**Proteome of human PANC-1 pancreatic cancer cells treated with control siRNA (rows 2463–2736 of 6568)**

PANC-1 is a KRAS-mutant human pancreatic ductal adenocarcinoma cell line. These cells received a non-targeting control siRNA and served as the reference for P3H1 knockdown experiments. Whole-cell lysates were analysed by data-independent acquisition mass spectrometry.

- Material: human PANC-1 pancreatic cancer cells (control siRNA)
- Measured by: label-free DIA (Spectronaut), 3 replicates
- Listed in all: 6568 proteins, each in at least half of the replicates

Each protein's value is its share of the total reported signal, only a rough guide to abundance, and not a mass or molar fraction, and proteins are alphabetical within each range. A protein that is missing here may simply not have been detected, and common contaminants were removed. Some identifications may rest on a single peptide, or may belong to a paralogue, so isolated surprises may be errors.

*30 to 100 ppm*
AAGAB (Alpha- and gamma-adaptin-binding protein p34); AAK1 (AP2-associated protein kinase 1); ABI2 (Abl interactor 2); ABLIM1 (Actin-binding LIM protein 1); ABRAXAS2 (BRISC complex subunit Abraxas 2); ACACA (Acetyl-CoA carboxylase 1); ACSS2 (Acetyl-coenzyme A synthetase, cytoplasmic); ADGRE5 (Adhesion G protein-coupled receptor E5); ADPRS (ADP-ribosylhydrolase ARH3); AIDA (Axin interactor, dorsalization-associated protein); ANKHD1 (Ankyrin repeat and KH domain-containing protein 1); AP3M1 (AP-3 complex subunit mu-1); APOOL (MICOS complex subunit MIC27); ARFGAP3 (ADP-ribosylation factor GTPase-activating protein 3); ARFIP2 (Arfaptin-2); ARHGEF10 (Rho guanine nucleotide exchange factor 10); ARL6IP4 (ADP-ribosylation factor-like protein 6-interacting protein 4); ARL8B (ADP-ribosylation factor-like protein 8B).
ATAD3B (ATPase family AAA domain-containing protein 3B); ATG7 (Ubiquitin-like modifier-activating enzyme ATG7); ATG9A (Autophagy-related protein 9A); ATP5PF (ATP synthase peripheral stalk subunit F6, mitochondrial); ATP6AP1 (V-type proton ATPase subunit S1); ATP6V0A1 (V-type proton ATPase 116 kDa subunit a 1); BCAS2 (Pre-mRNA-splicing factor SPF27); BID (BH3-interacting domain death agonist); BMS1 (Ribosome biogenesis protein BMS1 homolog); BRPF1 (Peregrin); CAVIN3 (Caveolae-associated protein 3); CCDC22 (Coiled-coil domain-containing protein 22); CCDC50 (Coiled-coil domain-containing protein 50); CCS (Copper chaperone for superoxide dismutase); CD46 (Membrane cofactor protein); CDC20 (Cell division cycle protein 20 homolog); CDC42BPB (Serine/threonine-protein kinase MRCK beta); CDC42SE2 (CDC42 small effector protein 2).
CDIPT (CDP-diacylglycerol--inositol 3-phosphatidyltransferase); CEBPZ (CCAAT/enhancer-binding protein zeta); CHMP6 (Charged multivesicular body protein 6); CLCN7 (H(+)/Cl(-) exchange transporter 7); CLIP2 (CAP-Gly domain-containing linker protein 2); CMSS1 (Protein CMSS1); CMTM7 (CKLF-like MARVEL transmembrane domain-containing protein 7); COX7A2L (Cytochrome c oxidase subunit 7A2-like, mitochondrial); CPNE8 (Copine-8); CPSF2 (Cleavage and polyadenylation specificity factor subunit 2); CPSF7 (Cleavage and polyadenylation specificity factor subunit 7); CSNK2A2 (Casein kinase II subunit alpha'); CTR9 (RNA polymerase-associated protein CTR9 homolog); CUTC (Copper homeostasis protein cutC homolog); CWC15 (Spliceosome-associated protein CWC15 homolog); CYP4F2 (Cytochrome P450 4F2); DAD1 (Dolichyl-diphosphooligosaccharide--protein glycosyltransferase subunit DAD1); DCTD (Deoxycytidylate deaminase).
DDRGK1 (DDRGK domain-containing protein 1); DDX41 (Probable ATP-dependent RNA helicase DDX41); DHX32 (Putative pre-mRNA-splicing factor ATP-dependent RNA helicase DHX32); DHX57 (Putative ATP-dependent RNA helicase DHX57); DIABLO (Diablo IAP-binding mitochondrial protein); DIP2B (Disco-interacting protein 2 homolog B); DIS3 (Exosome complex exonuclease RRP44); DLG1 (Disks large homolog 1); DNAJC7 (DnaJ homolog subfamily C member 7); DRAP1 (Dr1-associated corepressor); EHHADH (Peroxisomal bifunctional enzyme); EIF4EBP1 (Eukaryotic translation initiation factor 4E-binding protein 1); ELOVL2 (Very long chain fatty acid elongase 2); EMC10 (ER membrane protein complex subunit 10); EMC7 (Endoplasmic reticulum membrane protein complex subunit 7); EPS15L1 (Epidermal growth factor receptor substrate 15-like 1); ERCC2 (General transcription and DNA repair factor IIH helicase subunit XPD); ERGIC3 (Endoplasmic reticulum-Golgi intermediate compartment protein 3).
EXOC3 (Exocyst complex component 3); EXOSC2 (Exosome complex component RRP4); EXOSC3 (Exosome complex component RRP40); EXOSC4 (Exosome complex component RRP41); EXOSC5 (Exosome complex component RRP46); EXOSC8 (Exosome complex component RRP43); FAHD1 (Oxaloacetate tautomerase FAHD1, mitochondrial); FAM114A2 (Protein FAM114A2); FAM136A (Protein FAM136A); FAM91A1 (Protein FAM91A1); FBXL18 (F-box/LRR-repeat protein 18); FBXO27 (F-box only protein 27); FHIP2A (FHF complex subunit HOOK interacting protein 2A); FLOT1 (Flotillin-1); FLOT2 (Flotillin-2); FLYWCH2 (FLYWCH family member 2); FMNL2 (Formin-like protein 2); FN3KRP (Ketosamine-3-kinase).
FZD6 (Frizzled-6); GALK1 (Galactokinase); GALM (Galactose mutarotase); GBA1 (Lysosomal acid glucosylceramidase); GCLC (Glutamate--cysteine ligase catalytic subunit); GGH (Gamma-glutamyl hydrolase); GLYR1 (Cytokine-like nuclear factor N-PAC); GMPPB (Mannose-1-phosphate guanylyltransferase catalytic subunit beta); GNA13 (Guanine nucleotide-binding protein subunit alpha-13); GNL2 (Nucleolar GTP-binding protein 2); GPKOW (G-patch domain and KOW motifs-containing protein); GTF2F2 (General transcription factor IIF subunit 2); GTPBP4 (GTP-binding protein 4); HBS1L (HBS1-like protein); HDDC2 (5'-deoxynucleotidase HDDC2); HEBP1 (Heme-binding protein 1); HIBADH (3-hydroxyisobutyrate dehydrogenase, mitochondrial); HIBCH (3-hydroxyisobutyryl-CoA hydrolase, mitochondrial).
HPS3 (BLOC-2 complex member HPS3); IKBKG (NF-kappa-B essential modulator); INTS14 (Integrator complex subunit 14); IWS1 (Protein IWS1 homolog); KIAA1671 (Uncharacterized protein KIAA1671); KRI1 (Protein KRI1 homolog); LACTB2 (Endoribonuclease LACTB2); LMCD1 (LIM and cysteine-rich domains protein 1); LRCH3 (DISP complex protein LRCH3); LRRC57 (Leucine-rich repeat-containing protein 57); LRWD1 (Leucine-rich repeat and WD repeat-containing protein 1); LSM7 (U6 snRNA-associated Sm-like protein LSm7); LSS (Lanosterol synthase); MAPRE2 (Microtubule-associated protein RP/EB family member 2); MCFD2 (Multiple coagulation factor deficiency protein 2); MCMBP (Mini-chromosome maintenance complex-binding protein); MED20 (Mediator of RNA polymerase II transcription subunit 20); MFAP1 (Microfibrillar-associated protein 1).
MFN2 (Mitofusin-2); MGST1 (Microsomal glutathione S-transferase 1); MGST3 (Glutathione S-transferase 3, mitochondrial); MICAL2 ([F-actin]-monooxygenase MICAL2); MMS19 (MMS19 nucleotide excision repair protein homolog); MOGS (Mannosyl-oligosaccharide glucosidase); MOSPD1 (Motile sperm domain-containing protein 1); MRPL15 (Large ribosomal subunit protein uL15m); MRPL18 (Large ribosomal subunit protein uL18m); MRPL22 (Large ribosomal subunit protein uL22m); MRPL23 (Large ribosomal subunit protein uL23m); MRPL28 (Large ribosomal subunit protein bL28m); MRPL49 (Large ribosomal subunit protein mL49); MRPS9 (Small ribosomal subunit protein uS9m); MRRF (Ribosome-recycling factor, mitochondrial); MT-ATP6 (ATP synthase F(0) complex subunit a); MT-CO1 (Cytochrome c oxidase subunit 1); MT-ND2 (NADH-ubiquinone oxidoreductase chain 2).
MTA3 (Metastasis-associated protein MTA3); MTCH1 (Mitochondrial carrier homolog 1); MTX2 (Metaxin-2); MYCBP (c-Myc-binding protein); MYPN (Myopalladin); NCAPH (Condensin complex subunit 2); NCBP2 (Nuclear cap-binding protein subunit 2); NCK1 (SH2/SH3 adapter protein NCK1); NDUFA12 (NADH dehydrogenase [ubiquinone] 1 alpha subcomplex subunit 12); NDUFAF7 (Protein arginine methyltransferase NDUFAF7, mitochondrial); NDUFB6 (NADH dehydrogenase [ubiquinone] 1 beta subcomplex subunit 6); NDUFV2 (NADH dehydrogenase [ubiquinone] flavoprotein 2, mitochondrial); NECAP2 (Adaptin ear-binding coat-associated protein 2); NEMF (Ribosome quality control complex subunit NEMF); NENF (Neudesin); NHP2 (H/ACA ribonucleoprotein complex subunit 2); NIT1 (Deaminated glutathione amidase); NLE1 (Notchless protein homolog 1).
NOL9 (Polynucleotide 5'-hydroxyl-kinase NOL9); NOLC1 (Nucleolar and coiled-body phosphoprotein 1); NSA2 (Ribosome biogenesis protein NSA2 homolog); NUP35 (Nucleoporin NUP35); NUP88 (Nuclear pore complex protein Nup88); OAS3 (2'-5'-oligoadenylate synthase 3); OCIAD2 (OCIA domain-containing protein 2); OMA1 (Metalloendopeptidase OMA1, mitochondrial); OTUD6B (Deubiquitinase OTUD6B); PATL1 (Protein PAT1 homolog 1); PDCD2 (Programmed cell death protein 2); PDSS1 (All trans-polyprenyl-diphosphate synthase PDSS1); PHAX (Phosphorylated adapter RNA export protein); PIH1D1 (PIH1 domain-containing protein 1); PLEKHG2 (Pleckstrin homology domain-containing family G member 2); POLR1E (DNA-directed RNA polymerase I subunit RPA49); PPFIA1 (Liprin-alpha-1); PPIC (Peptidyl-prolyl cis-trans isomerase C).
PPM1A (Protein phosphatase 1A); PPP2R1B (Serine/threonine-protein phosphatase 2A 65 kDa regulatory subunit A beta isoform); PPP3R1 (Calcineurin subunit B type 1); PPP6R2 (Serine/threonine-protein phosphatase 6 regulatory subunit 2); PREB (Guanine nucleotide-exchange factor SEC12); PREPL (Prolyl endopeptidase-like); PRKRA (Interferon-inducible double-stranded RNA-dependent protein kinase activator A); PRXL2A (Peroxiredoxin-like 2A); PSMB8 (Proteasome subunit beta type-8); PSMG3 (Proteasome assembly chaperone 3); PTDSS2 (Phosphatidylserine synthase 2); PTK2 (Focal adhesion kinase 1); PTPN12 (Tyrosine-protein phosphatase non-receptor type 12); PTTG1IP (Pituitary tumor-transforming gene 1 protein-interacting protein); PVR (Poliovirus receptor); PWP2 (Periodic tryptophan protein 2 homolog); QKI (KH domain-containing RNA-binding protein QKI); RAB34 (Ras-related protein Rab-34).
RABL3 (Rab-like protein 3); RAVER1 (Ribonucleoprotein PTB-binding 1); RBBP9 (Serine hydrolase RBBP9); RBMS1 (RNA-binding motif, single-stranded-interacting protein 1); RIGI (Antiviral innate immune response receptor RIG-I); RIPK1 (Receptor-interacting serine/threonine-protein kinase 1); RNGTT (mRNA-capping enzyme); RNMT (mRNA cap guanine-N(7) methyltransferase); ROCK1 (Rho-associated protein kinase 1); RPF2 (Ribosome production factor 2 homolog); RPS6KA3 (Ribosomal protein S6 kinase alpha-3); RRAGB (Ras-related GTP-binding protein B); RRAGC (Ras-related GTP-binding protein C); RRP15 (RRP15-like protein); RRP1B (Ribosomal RNA processing protein 1 homolog B); RTF1 (RNA polymerase-associated protein RTF1 homolog); SDF2 (Stromal cell-derived factor 2); SDF2L1 (Stromal cell-derived factor 2-like protein 1).
SEC24A (Protein transport protein Sec24A); SEH1L (Nucleoporin SEH1); SEMA3C (Semaphorin-3C); SEPHS1 (Selenide, water dikinase 1); SERF2 (Small EDRK-rich factor 2); SNAP29 (Synaptosomal-associated protein 29); SNF8 (Vacuolar-sorting protein SNF8); SPG21 (Maspardin); SRA1 (Steroid receptor RNA activator 1); SRP19 (Signal recognition particle 19 kDa protein); STEEP1 (STING ER exit protein); STK10 (Serine/threonine-protein kinase 10); STK25 (Serine/threonine-protein kinase 25); SUMO2 (Small ubiquitin-related modifier 2); SYAP1 (Synapse-associated protein 1); SYNGR2 (Synaptogyrin-2); SYS1 (Protein SYS1 homolog); TAB1 (TGF-beta-activated kinase 1 and MAP3K7-binding protein 1).
TACC1 (Transforming acidic coiled-coil-containing protein 1); TBCC (Tubulin-specific chaperone C); TBL3 (Transducin beta-like protein 3); TBRG4 (FAST kinase domain-containing protein 4); TFB2M (Dimethyladenosine transferase 2, mitochondrial); TFIP11 (Tuftelin-interacting protein 11); THEM4 (Acyl-coenzyme A thioesterase THEM4); THEM6 (Protein THEM6); THUMPD1 (THUMP domain-containing protein 1); TKFC (Triokinase/FMN cyclase); TMED3 (Transmembrane emp24 domain-containing protein 3); TMEM41B (Transmembrane protein 41B); TOP2B (DNA topoisomerase 2-beta); TP53 (Cellular tumor antigen p53); TP53RK (EKC/KEOPS complex subunit TP53RK); TRMT61A (tRNA (adenine(58)-N(1))-methyltransferase catalytic subunit TRMT61A); TRNT1 (CCA tRNA nucleotidyltransferase 1, mitochondrial); TSSC4 (U5 small nuclear ribonucleoprotein TSSC4).
TUBB2B (Tubulin beta-2B chain); UAP1L1 (UDP-N-acetylhexosamine pyrophosphorylase-like protein 1); UBE2A (Ubiquitin-conjugating enzyme E2 A); UBE2D1/UBE2D4 (Ubiquitin-conjugating enzyme E2 D1); UBE2H (Ubiquitin-conjugating enzyme E2 H); UBE2Q1 (Ubiquitin-conjugating enzyme E2 Q1); UBE4A (Ubiquitin conjugation factor E4 A); UQCRB (Cytochrome b-c1 complex subunit 7); USP3 (Ubiquitin carboxyl-terminal hydrolase 3); USP4 (Ubiquitin carboxyl-terminal hydrolase 4); UTP14A (U3 small nucleolar RNA-associated protein 14 homolog A); UTP6 (U3 small nucleolar RNA-associated protein 6 homolog); UTRN (Utrophin); UXS1 (UDP-glucuronic acid decarboxylase 1); VPS13C (Intermembrane lipid transfer protein VPS13C); WASH3P/WASH2P (Putative WAS protein family homolog 3); WDR44 (WD repeat-containing protein 44); WDR75 (WD repeat-containing protein 75).
WDR82 (WD repeat-containing protein 82); WNK1 (Serine/threonine-protein kinase WNK1); XRCC1 (DNA repair protein XRCC1); YTHDF3 (YTH domain-containing family protein 3).